# Arabidopsis thaliana EMB2001 (GTP-binding protein At2g22870)

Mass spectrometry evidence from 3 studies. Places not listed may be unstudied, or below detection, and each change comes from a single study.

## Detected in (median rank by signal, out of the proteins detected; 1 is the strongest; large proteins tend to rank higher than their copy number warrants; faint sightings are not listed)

- whole plant; rank 4300 of 10000 (1 study)

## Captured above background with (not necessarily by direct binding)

- pull-downs with beads from nucleoplasmic protein extract of Arabidopsis thaliana; AtGRP7 RNA-bait pull-down vs empty beads: 4.7× (n=4)
- AtGRP7 RNA-bait pull-downs from nuclear protein extract of Arabidopsis thaliana seedlings vs empty-bead pull-downs from nuclear protein extract of Arabidopsis thaliana seedlings; AtGRP7 RNA bait pull-down vs empty beads: 34× (n=4)
- streptavidin bead pull-downs of nucleoplasmic extracts from aerial parts of 14-day-old Arabidopsis thaliana Col-0 plants; pri-miR159a stem-loop RNA pull-down vs empty beads: 26× (n=4)